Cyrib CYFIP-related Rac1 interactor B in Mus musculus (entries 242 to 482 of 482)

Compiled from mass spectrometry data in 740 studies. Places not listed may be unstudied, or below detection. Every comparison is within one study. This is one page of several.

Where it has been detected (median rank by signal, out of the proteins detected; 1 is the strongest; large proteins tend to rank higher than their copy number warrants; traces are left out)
• left ventricle — rank 1700 of 4700 (6 studies, 1300 to 2800)
• submandibular gland — rank 1600 of 3900 (1 study)
• heart left ventricle — rank 1600 of 4200 (5 studies, 1500 to 2200)
• subcutaneous adipose tissue — rank 2000 of 6200 (2 studies, 1900 to 2100)
• cecal submucosal edema — rank 1200 of 2100 (1 study)
• reticulocytes — rank 1200 of 2000 (1 study)
• lung fibroblasts — rank 2200 of 7100 (1 study)
• NCU10K cells — rank 1600 of 3600 (1 study)
• skin fibroblasts — rank 1900 of 5400 (1 study)
• visceral adipose tissue — rank 2100 of 6300 (2 studies, 1800 to 2400)
• neural stem cells — rank 1700 of 4000 (3 studies, 830 to 1700)
• brown adipose tissue — rank 2000 of 5300 (6 studies, 1100 to 2900)
• tendon — rank 1600 of 3600 (1 study)
• MEF cells — rank 1900 of 5100 (1 study)
• small intestine — rank 2100 of 6000 (2 studies, 1800 to 2400)
• skin — rank 1400 of 2700 (3 studies, 950 to 1500)
• left atrium — rank 2000 of 5300 (2 studies, 1800 to 2300)
• paw skin — rank 2300 of 6900 (2 studies, 2200 to 2400)
• calvarial osteoblasts — rank 2000 of 4800 (1 study)
• jejunum — rank 2100 of 5400 (3 studies, 2100 to 2600)
• heart — rank 1900 of 4400 (24 studies, middle half 1700 to 2300)
• oocytes — rank 1800 of 3700 (3 studies, 720 to 2400)
• podocytes — rank 2200 of 5500 (2 studies, 1800 to 2500)
• embryo head — rank 2500 of 7400 (1 study)
• glomerulus — rank 2100 of 5300 (2 studies, 1800 to 2400)
• embryo — rank 2200 of 5700 (1 study)
• cortical astrocytes — rank 2400 of 6500 (1 study)
• right atrium — rank 2200 of 5500 (2 studies)
• large intestine — rank 2600 of 7300 (1 study)
• MPC3 cells — rank 1500 of 2500 (1 study)
• right ventricle — rank 2200 of 4900 (3 studies, 2000 to 2500)
• cecum — rank 2100 of 4200 (1 study)
• heart infarct border zone — rank 1700 of 2900 (1 study)
• small cell lung cancer cells — rank 2500 of 5700 (1 study)
• forepaw — rank 1900 of 3500 (1 study)
• pulmonary artery smooth muscle cells — rank 1500 of 2200 (1 study)
• small intestine epithelium — rank 2200 of 4200 (2 studies, 1900 to 2400)
• mesangial cells — rank 2000 of 3500 (1 study)
• cerebrospinal fluid — rank 1800 of 2800 (1 study)
• reprogrammed hepatocytes — rank 2200 of 3800 (1 study)
• late 2-cell embryo — rank 2600 of 5200 (2 studies, 2500 to 2600)
• lymph node fibroblastic reticular cells — rank 1900 of 2800 (1 study)
• MII oocytes — rank 2600 of 5200 (3 studies, 250 to 2800)
• cardiomyocytes — rank 2700 of 5800 (2 studies, 1800 to 3700)
• liver — rank 2800 of 5700 (48 studies, middle half 2300 to 3100)
• kidney — rank 2800 of 6000 (13 studies, middle half 2100 to 3400)
• colon epithelial cells — rank 2800 of 5800 (4 studies, 680 to 4200)
• full-grown oocytes — rank 2300 of 3800 (2 studies, 1700 to 2900)
• intestinal organoids — rank 2800 of 5300 (2 studies, 2700 to 2900)
• cancer-associated fibroblasts — rank 2800 of 5500 (1 study)
• aorta — rank 2300 of 3600 (3 studies, 1300 to 3100)
• late 1-cell embryo — rank 2800 of 5200 (2 studies, 2600 to 3000)
• GT1-7 cells — rank 2500 of 3700 (1 study)
• kidney glomerulus — rank 3900 of 8800 (1 study)
• gastric epithelial cells — rank 2700 of 4400 (1 study)
• primary myoblasts — rank 3300 of 6000 (1 study)
• glomerular endothelial cells — rank 2700 of 4000 (1 study)
• intestinal epithelial cells — rank 3700 of 7300 (1 study)
• colon epithelium (Mus musculus with Citrobacter rodentium) — rank 3600 of 6300 (1 study)

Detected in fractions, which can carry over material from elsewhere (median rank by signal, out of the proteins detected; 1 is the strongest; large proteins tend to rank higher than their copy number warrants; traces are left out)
• bone marrow neutrophils, neutrophil extracellular traps — rank 87 of 4600 (1 study)
• bone marrow neutrophils, neutrophil extracellular traps (Mus musculus with SFTS virus) — rank 89 of 4200 (1 study)
• bone marrow, cytoplasm — rank 130 of 7300 (1 study)
• cerebral cortex, cytosol — rank 190 of 8200 (1 study)
• hippocampus, cytosol — rank 210 of 7800 (1 study)
• HCA1 hepatocellular carcinoma cells, extracellular vesicles — rank 63 of 560 (1 study)
• T-cell blasts, T-cell immunological synaptosomes — rank 190 of 3300 (1 study)
• splenic dendritic cells, plasma membrane — rank 160 of 1400 (1 study)
• bone marrow, membranes — rank 400 of 8500 (1 study)
• brain, synaptic vesicles — rank 250 of 3100 (1 study)
• cortical cultures, culture medium (Mus musculus with Human alphaherpesvirus 1) — rank 230 of 2600 (1 study)
• cytotoxic T cells, extracellular vesicles — rank 200 of 1500 (1 study)
• cortical cultures, culture medium — rank 260 of 2500 (1 study)
• cortical neuron neurites, neurites — rank 360 of 4500 (1 study)
• gonadal white adipocytes, culture medium — rank 450 of 6900 (1 study)
• bone marrow c-Kit+ cells, culture medium — rank 180 of 1000 (1 study)
• cerebral cortex, synaptoneurosomes — rank 530 of 8600 (1 study)
• cortical neurons, membranes — rank 260 of 2100 (1 study)
• TKE2 cells, extracellular vesicles — rank 200 of 1200 (1 study)
• striatum, synaptosomes — rank 580 of 7800 (1 study)
• brain and spinal cord, myelin — rank 450 of 4400 (1 study)
• T cells, extracellular vesicles — rank 180 of 620 (1 study)
• brain microvessels, microvascular fragments — rank 680 of 9100 (1 study)
• Renca cells, extracellular vesicles — rank 210 of 840 (1 study)
• cerebellum, synaptic membranes — rank 400 of 3000 (1 study)
• bone marrow-derived macrophages, culture medium — rank 270 of 1200 (1 study)
• T-cell blasts, exosomes — rank 440 of 3100 (1 study)
• dermal microvascular endothelial cells, extracellular vesicles — rank 470 of 3300 (1 study)
• cerebral cortex, synaptosomes — rank 670 of 6400 (2 studies, 400 to 950)
• brain endothelial cells, extracellular vesicles — rank 620 of 4900 (1 study)
• brain, extracellular vesicles — rank 490 of 2900 (2 studies, 450 to 540)
• hippocampus, FACS-sorted mossy fiber synaptosomes — rank 460 of 2400 (1 study)
• brain, synaptoneurosomes — rank 620 of 4300 (1 study)
• C2C12 cells, cytoplasm — rank 790 of 6900 (1 study)
• mesothelial cells, cytosol — rank 630 of 4200 (1 study)
• synaptosomes — rank 480 of 2300 (2 studies, 470 to 490)
• cortical neuron soma, soma — rank 770 of 5800 (1 study)
• brain, mitochondria — rank 540 of 2700 (2 studies, 480 to 600)
• hippocampus, synaptosomes — rank 740 of 4800 (5 studies, 300 to 1000)
• MH-S cells, extracellular vesicles — rank 710 of 4300 (1 study)
• striatum synaptosomes, synaptosomes — rank 560 of 2500 (1 study)
• pancreatic cancer cells, culture medium — rank 600 of 2800 (1 study)
• gastrocnemius muscle, soluble fraction — rank 860 of 4300 (1 study)
• embryonic fibroblasts, cytoplasm — rank 590 of 2000 (1 study)
• inferior colliculus, synaptosome-enriched P2 fraction — rank 910 of 4700 (1 study)
• spinal cord, insoluble fraction — rank 840 of 3800 (1 study)
• brain, membranes — rank 920 of 4000 (2 studies, 890 to 960)
• hippocampus, synaptic membranes — rank 790 of 2900 (1 study)
• E0771 LM2 cells, plasma membrane — rank 860 of 3300 (1 study)
• hippocampus, P2 membrane fraction — rank 830 of 2900 (1 study)
• embryonic stem cells, nucleus — rank 1000 of 4200 (1 study)
• small intestinal epithelial cells, membranes — rank 1300 of 6400 (1 study)
• frontal cortex, synaptosomes — rank 920 of 3100 (1 study)
• astrocytes, culture medium — rank 1000 of 3400 (1 study)
• small intestinal epithelial cells, cytosol — rank 1300 of 4900 (1 study)
• mesothelial cells, membranes — rank 1500 of 6000 (1 study)
• heart left ventricle, soluble fraction — rank 1600 of 5500 (1 study)
• lung, nuclear extract — rank 1900 of 7400 (1 study)

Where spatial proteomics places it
• cytosol (UniProt gives membrane and mitochondrion) — RAW264.7 cells
• cytoplasm (UniProt gives membrane and mitochondrion) — liver

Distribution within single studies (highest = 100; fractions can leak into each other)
• right atrium 100, left atrium 91, right ventricle 64, left ventricle 47
• podocytes 100, mesangial cells 76, glomerular endothelial cells 44
• brain 100, liver 13, kidney 13
• spleen 100, lung 44, thymus 21
• microglia 100, cultured microglia 41, BV-2 cells 8
• brain 100, liver 15, kidney 15
• brain 100, spleen 57, bone marrow 56, lung 29, down to liver 6
• dorsal spinal cord 100, sciatic nerve 96, dorsal root ganglion 25, paw skin 19
• fractions of neural stem cells: cytosol 100, whole 57, nucleus 13

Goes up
• high-fat diet vs normal chow diet, in aorta arch of adult male Ldlr-/- mice: 2.2× (n=5)
• rapamycin vs no rapamycin, both with anti-IgM + anti-CD40 + IL-4, in primary B cells from mouse lymph nodes, activated in culture: 1.5× (n=3)
• 12 days after Trypanosoma brucei brucei infection vs before infection, in haptoglobin-knockout mice, in blood plasma of haptoglobin-knockout mice: 5.4× (n=3)
• LPS (48 h) vs unchallenged, wild type mice, in bronchoalveolar lavage fluid of mice: 2.5×
• LPS (48 h) vs unchallenged, mannose receptor knockout mice, in bronchoalveolar lavage fluid of mice: 3.8×
• treated vs untreated, in distal colon of mice: 1.6× (n=8)
• day 3 vs day 0 of reprogramming, wild-type, in mouse embryonic fibroblasts and early iPSC colonies during reprogramming with Yamanaka factors: 3× (n=3)
• 2i + LIF medium vs serum + LIF medium, in chromatin purified by SPACE from 46C mouse embryonic stem cells: 1.7× (n=2)
• day 4 neutrophils vs day 0 progenitors, control cells, in neutrophils differentiated from mouse Hoxb8 cells for 4 days vs mouse Hoxb8 cell-derived progenitors, before differentiation: 2.6× (n=3)
• LPS (6 h) vs untreated, in MARCKS knockout cells, in immortalized mouse macrophages with CRISPR MARCKS knockout: 1.5× (n=3)
• unilateral ureteral obstruction vs sham operation, in kidney of adult mice: quantified only in UUO (n=5)
• liver-specific Uox knockout vs control, in kidney of mice with hepatocyte-specific Uox deletion and control mice: 2.4× (n=6)
• postnatal day 1 vs embryonic day 15.5, wild type, in whole lenses of postnatal day 1 C57BL/6J mice vs whole lenses of embryonic day 15.5 C57BL/6J mice: 1.3× (n=3)
• postnatal day 30 vs postnatal day 1, wild type, in whole lenses of postnatal day 30 C57BL/6J mice vs whole lenses of postnatal day 1 C57BL/6J mice: 1.3× (n=3)
• CDAHFD vs regular chow, in liver of mice: 1.8× (n=6)
• CCl4 vs olive oil control, in liver of male C57BL/6 mice: 1.6× (n=3)
• IMT vs vehicle, both on a chow diet, in liver tissue of adult male C57BL/6N mice on a chow diet: 1.6× (n=3)
• hepatocyte Tsc1 knockout with RagA GTP vs wild type, in livers of adult female mice after 24 h fasting: 1.5× (n=4)
• advanced NASH (fibrotic) vs normal, in liver of mice: 2.4× (n=8)
• hepatocyte-specific Atg7 knockout vs control, in cytoplasmic fraction of livers from 3-month-old C57BL/6 mice: 3.2×
• C26 tumour-bearing cachexia vs PBS control, both vehicle-treated, in liver of adult male CD2F1 mice: 1.6× (n=4)
• fast food-mimicking diet vs low-fat diet, both at 22 °C for 24 weeks, in liver of adult male mice: 2.1× (n=6)
• LPS vs saline control, in lung of adult male C57BL/6 mice: 2× (n=3)
• LPS plus insulin vs saline control, in lung of adult male C57BL/6 mice: 1.9× (n=3)
• bleomycin vs saline, in Vcan heterozygous mice, in lung tissue of mice: 2.7× (n=3)
• valinomycin vs vehicle, in mouse NIH-3T3 fibroblasts: 1.6× (n=3)
• cerulein-induced acute pancreatitis vs sham, in pancreas of mice: 1.6× (n=6)
• treated vs untreated, in proximal colon of mice: 1.6× (n=8)
• IFN-γ activation vs resting, in phagosomes isolated from RAW264.7 mouse macrophages: 2.3× (n=3)
• Rho P23H/WT retinitis pigmentosa model vs wild type, in retinas of adult C57BL/6J mice: 1.6× (n=8)
• Pkp2 conditional knockout vs control, in right ventricle of mice: 1.4× (n=5)
• skin incision vs sham, in skin of mice: 2.9× (n=3)
• imiquimod with vehicle gel vs vehicle gel only, in back skin of adult mice: 2.5× (n=6)
• 4 weeks vs 1 week of age, in spleen of C57BL/6J mice: 2.3× (n=10)
• smooth muscle-specific LRP1 knockout vs wild type, in superior mesenteric artery of 14-week-old mice: 3.1× (n=4)
• corneal abrasion (18 h) vs basal, in Pax6+/+ mice, in tears of adult female mice: 2× (n=5)
• corneal abrasion (18 h) vs basal, in Pax6+/- mutant mice, in tears of adult female mice: 2.3× (n=5)
• proximal tubule megalin deletion vs Cre-negative control, before cardiac arrest and CPR, in 24 h urine collections from adult LRP2(fl/fl);apoE-Cre mice: 19× (n=2)
• high-fat diet vs control diet, in visceral white adipose tissue of adult male C57BL/6 mice: 1.6× (n=6)

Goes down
• high-fat diet vs regular chow diet, 6 months, in aorta of Ldlr-deficient mice: 2.6× (n=4)
• LPS + IL-4 stimulation vs naive, in primary B cells from mouse lymph nodes, activated in culture: 2× (n=3)
• activated vs naive, in primary B cells from mouse lymph nodes: 2.4× (n=3)
• LPS and IL-4 (24 h) vs naive, in CD19+ B cells sorted from lymph nodes of adult C57BL/6 mice: 1.6× (n=3)
• anti-CD40 + IL-4 (40 h) vs naive, in B cells purified from lymph nodes of adult C57BL/6 mice: 2.6× (n=3)
• anti-IgM (40 h) vs naive, in B cells purified from lymph nodes of adult C57BL/6 mice: 2× (n=3)
• anti-IgM + anti-CD40 (40 h) vs naive, in B cells purified from lymph nodes of adult C57BL/6 mice: 2.1× (n=3)
• anti-IgM + anti-CD40 + IL-4 (40 h) vs naive, in B cells purified from lymph nodes of adult C57BL/6 mice: 2.9× (n=3)
• anti-IgM + IL-4 (40 h) vs naive, in B cells purified from lymph nodes of adult C57BL/6 mice: 3.4× (n=3)
• Igf2 GGCT motif deletion vs wild type, in C2C12 mouse myoblast cell lysates: 1.6×
• CD3/CD28 activation for 24 h vs non-stimulated, empty vector, in primary CD4+ T cells from mice transduced with an empty vector: 1.6× (n=4)
• CD3/CD28 activation for 48 h vs non-stimulated, empty vector, in primary CD4+ T cells from mice transduced with an empty vector: 1.8× (n=4)
• CD3/CD28 stimulation for 48 h vs not stimulated, Foxk1 knockout, in CD8+ T cells from wild-type mice: 1.7× (n=4)
• wild-type C. rodentium-attached cells (6 dpi) vs uninfected, in EpCAM+ colonic epithelial cells sorted from distal colon of C57BL/6 mice: 1.5× (n=3)
• CRM12 C. rodentium-attached cells (6 dpi) vs uninfected, in EpCAM+ colonic epithelial cells sorted from distal colon of C57BL/6 mice: 1.4× (n=3)
• CYLD-deficient vs wild-type, day 3 of reprogramming, in mouse embryonic fibroblasts and early iPSC colonies during reprogramming with Yamanaka factors: 2.7× (n=3)
• CYLD-deficient vs wild-type, day 4 of reprogramming, in mouse embryonic fibroblasts and early iPSC colonies during reprogramming with Yamanaka factors: 2.4× (n=3)
• 48 h of epiblast-like cell induction vs untreated, in mouse embryonic stem cells (E14TG2a) differentiated towards epiblast-like cells: 1.9× (n=4)
• 72 h of epiblast-like cell induction vs untreated, in mouse embryonic stem cells (E14TG2a) differentiated towards epiblast-like cells: 2.1× (n=4)
• epiblast-like stem cells (72 h) vs 2iL ground state, in mouse E14Tg2a embryonic stem cells: 2.1× (n=3)
• 2iL to serum/LIF for 3 days vs 2iL, in mouse E14Tg2a embryonic stem cells: 1.8× (n=3)
• 2iL to serum/LIF for 7 days vs 2iL, in mouse E14Tg2a embryonic stem cells: 1.7× (n=3)
• epiblast-like cells (48 h differentiation) vs naive embryonic stem cells, both wild type, in epiblast-like cells differentiated for 48 h from mouse J1 embryonic stem cells vs naive mouse J1 embryonic stem cells cultured in 2i/LIF: 2.1× (n=3)
• 48 h vs 0 h, in mouse embryonic stem cell-derived gastruloids: 1.7× (n=3)
• 4 weeks vs 1 week of age, in kidney of C57BL/6J mice: 1.6× (n=10)
• NPLC0393 vs no NPLC0393, both with CCl4, in liver of male C57BL/6 mice: 1.4× (n=3)
• 4 weeks vs 1 week of age, in liver of C57BL/6J mice: 2× (n=10)
• tirapazamine-resistant subline (kept in 5 µM tirapazamine) vs parental line, in mouse MH22a hepatoma cells: 1.8× (n=3)
• APP NL-G-F knock-in vs wild type, 12 months old, in CD11b-positive microglia isolated from cerebrum of mice: 1.8× (n=3)
• 4F mini-oocytes (day 21) vs in vivo fully grown oocytes, in oocyte-like cells (mini-oocytes) induced in culture from mouse embryonic stem cells vs fully grown oocytes collected from ovaries of mice: 2.1× (n=3)
• 24 h activation with anti-CD3/CD28 vs resting, young mice, in naive CD4+ T cells purified from spleens of mice: 1.6× (n=3)
• valinomycin with oleic acid vs valinomycin alone, in mouse NIH-3T3 fibroblasts: 2.1× (n=3)
• postnatal day 5 vs day 2, in oocytes isolated from mouse ovaries: 2.8× (n=6)
• 24 h 2D culture of primary hepatocytes vs whole liver, in primary hepatocytes isolated from liver of adult male C57BL/6NTac mice and 2D-cultured vs liver of adult male C57BL/6NTac mice: 2.4× (n=8)
• zileuton vs vehicle gel, both with imiquimod, in back skin of adult mice: 1.6× (n=6)
• cligosiban vs vehicle gel, both with imiquimod, in back skin of adult mice: 1.5× (n=6)

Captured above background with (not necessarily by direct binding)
• CD5-OST pull-down vs wild-type control pull-down, not stimulated, in Strep-Tactin pull-downs from short-term expanded primary CD4+ T cells of mice: 5.8× (n=3)
• CD5-OST pull-down vs wild-type control pull-down, anti-CD3 and anti-CD4 stimulation for 30 s, in Strep-Tactin pull-downs from short-term expanded primary CD4+ T cells of mice: 8.4× (n=3)
• CD5-OST pull-down vs wild-type control pull-down, anti-CD3 and anti-CD4 stimulation for 300 s, in Strep-Tactin pull-downs from short-term expanded primary CD4+ T cells of mice: 6.9× (n=3)
• CD5-OST pull-down vs wild-type control pull-down, pervanadate for 300 s, in Strep-Tactin pull-downs from short-term expanded primary CD4+ T cells of mice: 6.5× (n=3)
• light irradiation (100 mA) vs no light, in biotin-labeled proteins enriched from mouse cerebellum after in vivo photo-proximity labeling with GRID2 nanobody Nb381-DBF and labeling reagent 2: 2.2× (n=2)
• 10 µM sterculic acid vs vehicle, no LPS, in streptavidin pull-downs of biotin-tetrazine clicked proteins from mouse DC2.4 dendritic cells: 3.2× (n=3)
• 10 µM sterculic acid vs vehicle, both after 100 ng/mL LPS for 24 h, in streptavidin pull-downs of biotin-tetrazine clicked proteins from mouse DC2.4 dendritic cells: 4.2× (n=3)
• AP-2α pull-down vs control IgG, in anti-AP-2α pull-downs from embryonic mouse telencephalon (cortex) lysates vs anti-IgG pull-downs from embryonic mouse telencephalon (cortex) lysates: quantified only in AP-2α pull-down (n=5)

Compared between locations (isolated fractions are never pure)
• brain capillary fraction vs whole brain lysate, in Mus musculus: 11× lower (n=4)
• isolated brain endothelial cells vs full brain tissue, in Mus musculus: 4.2× lower (n=4)
• cerebellum vs hippocampus, males, in Mus musculus synaptic membranes: 1.9× higher (n=4)
• cerebellum vs frontal cortex, in Mus musculus: 1.6× lower (n=8)
• GFP-positive interneurons vs GFP-negative cells, both from sham mice, in Mus musculus: 4.2× lower (n=6)
• GFP-positive interneurons vs GFP-negative cells, both sham, in Mus musculus: 2.1× lower (n=6)
• cTECs vs mTECs, in Mus musculus: 1.9× higher (n=3)
• dorsal spinal cord vs dorsal root ganglia, in Mus musculus: 4× higher (n=6)
• nuclear extract vs cytosolic fraction, in fractions of E14 mouse embryonic stem cells: 4.2× lower (n=2)
• kidney vs brain, in Mus musculus: 7.7× lower (n=2)
• kidney vs brain, in Mus musculus: 6.9× lower (n=2)
• abscess vs cortex, 4 days post infection, in Mus musculus: 7.1× higher (n=3)
• left atrium vs left ventricle, in heart tissue of mice: 1.9× higher (n=3)
• liver vs brain, in Mus musculus: 7.5× lower (n=2)
• liver vs brain, in Mus musculus: 6.7× lower (n=2)
• lung vs kidney, in Mus musculus: quantified only in lung (n=3)
• lung vs liver, ZT7, in Mus musculus nuclear extract: 5.6× higher (n=3)
• lung vs liver, ZT10, in Mus musculus nuclear extract: 2.8× higher (n=3)
• mesangial cells vs endothelial cells, in Mus musculus: 1.7× higher (n=5)
• nucleus vs whole cell input, in mouse neural stem cells: 4.3× lower (n=4)
• nucleus vs cytosol, in mouse neural stem cells: 7.4× lower (n=4)
• sorted mast cells vs total peritoneal exudate cells, in Mus musculus: 2.6× lower (n=6)
• pDC vs cDC1, in Mus musculus: 1.5× lower (n=4)
• pDC vs cDC2, in Mus musculus: 1.9× lower (n=4)
• podocytes vs endothelial cells, in Mus musculus: 2.2× higher (n=5)
• preCFU-E vs preMegE, both wild type, in Mus musculus: 1.5× lower (n=3)
• TIS vs parental cell lysate, in Mus musculus T-cell blasts: 2.9× higher (n=3)
• TIS vs parental cell lysate, in Mus musculus T-cell blasts: 2.4× higher (n=3)
• exosomes vs parental cell lysate, in Mus musculus T-cell blasts: 4× higher (n=3)
• thymus vs spleen, in Mus musculus: 5.4× lower (n=3)